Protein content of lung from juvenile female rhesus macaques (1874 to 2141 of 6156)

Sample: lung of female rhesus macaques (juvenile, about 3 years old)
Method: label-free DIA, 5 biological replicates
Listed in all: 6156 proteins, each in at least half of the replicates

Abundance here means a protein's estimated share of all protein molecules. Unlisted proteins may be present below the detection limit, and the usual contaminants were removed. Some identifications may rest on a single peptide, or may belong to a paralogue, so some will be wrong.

Gene or accession	Protein	Abundance (ppm)	Seen in
EGK_00311	NADP-dependent oxidoreductase domain-containing protein	23	5/5
F6W4Z5		23	5/5
CLINT1	Clathrin interactor 1	23	5/5
NCSTN	Nicastrin	23	5/5
EGK_13027	Synaptic vesicle membrane protein VAT-1-like protein-like protein	23	4/5
MESD	LRP chaperone MESD	23	5/5
SAA4	Serum amyloid A protein	23	5/5
MYO6	Unconventional myosin-VI	23	5/5
DYNC1LI2	Dynein light intermediate chain	23	5/5
F6WB73		23	5/5
SRSF11	Serine and arginine rich splicing factor 11	23	5/5
SRP14	Signal recognition particle 14 kDa protein	23	5/5
EGK_08060	Mitochondrial 2-oxoglutarate/malate carrier protein	23	5/5
G7N6T5		23	5/5
ENDOD1	Endonuclease domain containing 1	23	5/5
PIGR	Polymeric immunoglobulin receptor	23	5/5
SPRYD7	SPRY domain-containing protein 7	23	5/5
CTSA	Carboxypeptidase	23	5/5
A0A1D5RAG9		23	5/5
A0A1D5RGD0		23	5/5
EGK_18134	C-type lectin domain family 14 member A	23	5/5
ATP5MJ	ATP synthase membrane subunit j	23	5/5
A0A1D5R789		23	4/5
RAB4A	Ras-related protein Rab-4	23	5/5
A0A1D5RJ46		23	5/5
GIT2	GIT ArfGAP 2	23	5/5
F7CSP8		23	5/5
ADSS2	Adenylosuccinate synthetase isozyme 2	23	5/5
F6WR41		23	5/5
EGK_07119	Isobutyryl-CoA dehydrogenase, mitochondrial	23	5/5
GUCY1B1	Guanylate cyclase soluble subunit beta-1	23	5/5
PSMD2	26S proteasome non-ATPase regulatory subunit 2	23	5/5
STX4	Syntaxin-4	23	5/5
LTC4S	Leukotriene C4 synthase	23	4/5
EML4	Echinoderm microtubule-associated protein-like 4	23	5/5
VCAN	Versican core protein	23	5/5
TSC2	Tuberin	22	5/5
CDV3	Protein CDV3 homolog isoform b	22	5/5
A0A1D5QYT5		22	5/5
RPS6KA3	Ribosomal protein S6 kinase	22	5/5
NFIB	Nuclear factor 1	22	5/5
F7CDQ0		22	5/5
LYN	Tyrosine-protein kinase	22	5/5
A0A1D5QMG6	Ig-like domain-containing protein	22	5/5
HRSP12	2-iminobutanoate/2-iminopropanoate deaminase	22	5/5
RBMS1	RNA binding motif single stranded interacting protein 1	22	5/5
PSMD13	26S proteasome non-ATPase regulatory subunit 13	22	5/5
OXSR1	Serine/threonine-protein kinase OSR1	22	5/5
ACSL1	Long-chain-fatty-acid--CoA ligase	22	5/5
PTPN23	Tyrosine-protein phosphatase non-receptor type 23	22	5/5
A0A1D5R0P8		22	5/5
RBPMS	RNA binding protein, mRNA processing factor	22	5/5
VWA1	von Willebrand factor A domain-containing protein 1	22	5/5
A0A1D5QSQ9		22	5/5
HCFC1	Host cell factor 1	22	4/5
F7EGP4		22	5/5
LRPPRC	Leucine-rich PPR motif-containing protein, mitochondrial	22	5/5
A0A1D5Q193		22	5/5
A0A1D5QFG0		22	5/5
A0A1D5Q4L8		22	5/5
A0A1D5Q182		22	5/5
STXBP6	Syntaxin-binding protein 6	22	5/5
F6TM49		22	5/5
CTSS	Cathepsin K	22	5/5
NEK7	NEK6-subfamily protein kinase	22	5/5
EEA1	Early endosome antigen 1	22	5/5
A0A1D5R4E3		22	5/5
QKI	KH domain-containing RNA-binding protein QKI	22	5/5
A0A1D5QR02		22	5/5
BRK1	Protein BRICK1	22	5/5
F7BG53		22	5/5
GMPR2	GMP reductase	22	5/5
FKBP4	peptidylprolyl isomerase	22	5/5
RER1	Protein RER1	22	5/5
THRAP3	Thyroid hormone receptor associated protein 3	22	5/5
U2AF1	U2 small nuclear RNA auxiliary factor 1	22	5/5
A0A1D5QKE0		22	5/5
SAMM50	SAMM50 sorting and assembly machinery component	22	5/5
TBCK	TBC1 domain containing kinase	22	5/5
USP7	Ubiquitin carboxyl-terminal hydrolase 7	22	5/5
DERA	Deoxyribose-phosphate aldolase	22	5/5
A0A1D5R6A7		22	5/5
EGK_10515	Tubulin-folding cofactor B	22	5/5
EGK_09507	AFG3-like protein 2	22	5/5
ITIH1	Inter-alpha-trypsin inhibitor heavy chain H1	22	5/5
A0A1D5QBE1		22	5/5
EGK_12814	Copine-2	22	5/5
DCTN3	Dynactin subunit 3	22	5/5
TBC1D2	TBC1 domain family member 2A	21	5/5
F7HD71		21	5/5
CMA1	Chymase	21	5/5
F6XVV5		21	5/5
A0A1D5Q460		21	5/5
ABCA3	ATP binding cassette subfamily A member 3	21	5/5
DAK	Triokinase/FMN cyclase	21	5/5
HSPB6	Heat shock protein beta-6	21	5/5
VPS13C	Vacuolar protein sorting 13 homolog C	21	5/5
ARF5	ADP-ribosylation factor	21	5/5
EGK_17680	Secretory carrier-associated membrane protein	21	5/5
ME2	Malic enzyme	21	5/5
A0A1D5QMJ9		21	5/5
F7DWN8	Isochorismatase domain containing 2	21	5/5
ALDH1B1	aldehyde dehydrogenase (NAD(+))	21	5/5
GRK3	G protein-coupled receptor kinase	21	5/5
DNM1L	Dynamin-1-like protein	21	5/5
A0A1D5Q3N7		21	5/5
A0A0H4LJP2	Immunglobulin light chain variable region	21	5/5
CGN	Cingulin	21	5/5
ABI2	Abl interactor 2	21	5/5
ECH1	Delta(3,5)-Delta(2,4)-dienoyl-CoA isomerase, mitochondrial	21	5/5
F7AUM4		21	4/5
EGK_17375	Kunitz-type protease inhibitor 1	21	5/5
PPFIBP1	PPFIA binding protein 1	21	5/5
EGK_05658	LIM and senescent cell antigen-like-containing domain protein	21	5/5
OLFML3	Homeodomain interacting protein kinase 1	21	5/5
COPS2	COP9 signalosome complex subunit 2	21	5/5
A0A1D5RI42		21	4/5
LAMTOR1	Ragulator complex protein LAMTOR1	21	5/5
A0A1D5Q4F9		21	5/5
F6RW81		21	5/5
TNFAIP2	Tumor necrosis factor alpha-induced protein 2	21	5/5
OLFM4	Olfactomedin 4	21	5/5
F7GJF0		21	5/5
CACNA2D1	Voltage-dependent calcium channel subunit alpha-2/delta-1	21	5/5
EGK_06591	Alpha-aminoadipic semialdehyde dehydrogenase	21	5/5
GMPS	GMP synthase [glutamine-hydrolyzing]	21	5/5
TXNL1	Thioredoxin-like protein 1	21	5/5
NT5C2	Cytosolic purine 5'-nucleotidase	21	5/5
A0A1D5QFV4		21	5/5
KHDRBS3	KH RNA binding domain containing, signal transduction associated 3	21	5/5
H9ENV5		21	5/5
NF1	Neurofibromin	21	5/5
MAN2B1	Alpha-mannosidase	21	5/5
CYB5B	Cytochrome b5 type B	21	5/5
AZGP1	Zinc-alpha-2-glycoprotein	21	5/5
ADO	2-aminoethanethiol dioxygenase	21	5/5
PCYT2	Ethanolamine-phosphate cytidylyltransferase	21	5/5
RABIF	Guanine nucleotide exchange factor MSS4	21	5/5
CPSF7	Cleavage and polyadenylation specificity factor subunit 7	21	5/5
TOM1	Target of myb1 membrane trafficking protein	21	5/5
RAB9A	small monomeric GTPase	21	5/5
A0A1D5RJ26		21	5/5
SBDS	Ribosome maturation protein SBDS	21	5/5
A0A1D5QWA3		21	5/5
A0A1D5R6M4		21	5/5
PTPN11	Tyrosine-protein phosphatase non-receptor type	20	5/5
A0A1D5QG28		20	5/5
DKC1	H/ACA ribonucleoprotein complex subunit DKC1	20	5/5
EXOC7	Exocyst complex component 7	20	5/5
TRIOBP	TRIO and F-actin binding protein	20	5/5
SH3GLB1	Endophilin-B1	20	5/5
MMP1	interstitial collagenase	20	5/5
LSM6	U6 snRNA-associated Sm-like protein LSm6	20	5/5
A0A1D5R7B1		20	5/5
GLYR1	Cytokine-like nuclear factor N-PAC	20	5/5
RAB23	Ras-related protein Rab-23	20	5/5
RAB27B	small monomeric GTPase	20	5/5
LOC715687	Phosphoserine phosphatase	20	5/5
A0A1D5R162		20	5/5
GNL2	Nucleolar GTP-binding protein 2	20	5/5
DHRS1	Dehydrogenase/reductase SDR family member 1	20	5/5
A0A1D5RJM4		20	4/5
A0A1D5QB71		20	5/5
FKBP2	peptidylprolyl isomerase	20	5/5
EGK_18575	Eukaryotic translation initiation factor 5	20	5/5
PTGDS	Prostaglandin-H2 D-isomerase	20	5/5
PAICS	Bifunctional phosphoribosylaminoimidazole carboxylase/phosphoribosylaminoimidazole succinocarboxamide synthetase	20	5/5
SEC22B	Vesicle-trafficking protein SEC22b	20	5/5
TRIP6	Thyroid hormone receptor interactor 6	20	5/5
F7AX91		20	5/5
ATP6V0A1	V-type proton ATPase subunit a	20	5/5
NCK1	Cytoplasmic protein	20	5/5
EGK_02605	Receptor-type tyrosine-protein phosphatase alpha	20	5/5
ACSM3	medium-chain acyl-CoA ligase	20	5/5
A0A1D5RA11		20	5/5
NDST1	N-deacetylase and N-sulfotransferase 1	20	5/5
CSRP2	Cysteine and glycine-rich protein 2	20	5/5
HNRNPLL	Heteroous nuclear ribonucleoprotein L like	20	5/5
UBA3	NEDD8-activating enzyme E1 catalytic subunit	20	5/5
PRPF40A	Pre-mRNA-processing factor 40 homolog A	20	5/5
LEMD2	LEM domain-containing protein 2	20	5/5
SCGB3A1	Secretoglobin family 3A member 1	20	5/5
ABCF1	ATP binding cassette subfamily F member 1	20	5/5
LOC707412	Carboxylic ester hydrolase	20	5/5
CDC42BPB	Serine/threonine-protein kinase MRCK beta	20	5/5
NAXD	ATP-dependent (S)-NAD(P)H-hydrate dehydratase	20	5/5
LAMTOR4	Ragulator complex protein LAMTOR4	20	4/5
XPNPEP1	X-prolyl aminopeptidase 1	20	5/5
LOC100428304	AIG1-type G domain-containing protein	20	5/5
A0A1D5R3L9		20	5/5
Mamu-B*	MHC class I antigen	20	5/5
F6QYY5		20	5/5
A0A1D5RFA2		20	5/5
A0A1D5QUI3		20	5/5
HMGA1	High mobility group protein HMG-I/HMG-Y	20	5/5
CTPS2	CTP synthase	20	5/5
JAM2	Junctional adhesion molecule B	20	5/5
EGK_05469	Mannosyl-oligosaccharide glucosidase	20	5/5
VPS8	Vacuolar protein sorting-associated protein 8 homolog	20	5/5
NDUFB4	NADH dehydrogenase [ubiquinone] 1 beta subcomplex subunit 4	20	5/5
MTCH1	Mitochondrial carrier homolog 1	19	5/5
HK3	Hexokinase-3	19	5/5
SYT15	Synaptotagmin 15	19	5/5
A0A1D5QMK7		19	5/5
A0A1D5RD80		19	5/5
PTPRM	protein-tyrosine-phosphatase	19	5/5
A0A1D5Q950		19	5/5
EGK_09045	ubiquitinyl hydrolase 1	19	5/5
EGK_01256	26S proteasome non-ATPase regulatory subunit 4	19	5/5
A0A1D5RD87		19	5/5
WDFY1	WD repeat and FYVE domain-containing protein 1	19	5/5
SGCD	Sarcoglycan delta	19	4/5
EGK_01587	Serine/threonine-protein kinase MRCK alpha	19	5/5
PTGR2	Prostaglandin reductase 2	19	5/5
PLIN3	Perilipin	19	5/5
PDLIM7	PDZ and LIM domain protein 7	19	5/5
HTRA2	Serine protease HTRA2, mitochondrial	19	5/5
NPLOC4	Nuclear protein localization protein 4 homolog	19	5/5
MCTS1	Malignant T-cell-amplified sequence	19	5/5
FXR1	RNA-binding protein FXR1	19	5/5
SAE1	SUMO-activating enzyme subunit 1	19	5/5
A0A1D5Q7N3		19	4/5
A0A1D5QTZ3		19	5/5
EGK_04008	CCHC-type domain-containing protein	19	5/5
F6W8T6		19	5/5
IPO7	Importin 7	19	5/5
TAOK2	Serine/threonine-protein kinase TAO2	19	5/5
EGK_10308	procollagen galactosyltransferase	19	5/5
SCLY	Selenocysteine lyase	19	5/5
F6QQW8		19	5/5
ARMC5	Armadillo repeat containing 5	19	4/5
NRAS	small monomeric GTPase	19	5/5
PUF60	Poly(U)-binding-splicing factor PUF60	19	5/5
DCTN4	Dynactin subunit 4	19	5/5
GPS1	COP9 signalosome complex subunit 1	19	5/5
GET4	Guided entry of tail-anchored proteins factor 4	19	5/5
A0A1D5QD61		19	5/5
A0A1D5R5C9		19	5/5
A0A1D5QDQ9		19	5/5
SPATA13	Spermatosis associated 13	19	5/5
F6SZ50		19	5/5
G7MTQ3		19	5/5
ACADS	Short-chain specific acyl-CoA dehydrogenase, mitochondrial	19	5/5
HOOK3	Protein Hook homolog 3	19	5/5
F7G8J6		19	5/5
RPRD1B	Regulation of nuclear pre-mRNA domain-containing protein	19	5/5
EGK_18954	Transcription elongation factor	19	5/5
APOD	Apolipoprotein D	19	5/5
PSIP1	PC4 and SFRS1-interacting protein	19	5/5
EGK_09751	Serpin B10	19	5/5
A0A1D5R848		19	5/5
LOC706971	Caspase-1	19	5/5
MPRIP	Myosin phosphatase Rho-interacting protein	19	5/5
SMU1	WD40 repeat-containing protein SMU1	19	5/5
SCO1	Protein SCO1 homolog, mitochondrial	19	5/5
F6V6S9		19	5/5
FERMT3	FERM domain containing kindlin 3	19	5/5
EGK_06982	NLR family member X1	19	5/5
NUDT5	ADP-sugar pyrophosphatase	19	5/5
A0A1D5RJR6		19	5/5
A0A1D5QLC1		19	5/5
A0A1D5QCQ2		19	5/5
NDUFA10	NADH dehydrogenase [ubiquinone] 1 alpha subcomplex subunit 10, mitochondrial	19	5/5
A0A1D5QAA8		19	5/5
PON2	Paraoxonase	19	5/5
ABCA13	ATP binding cassette subfamily A member 13	19	5/5
EGK_13649	Argininosuccinate lyase	19	5/5
A0A1D5RIY4		19	5/5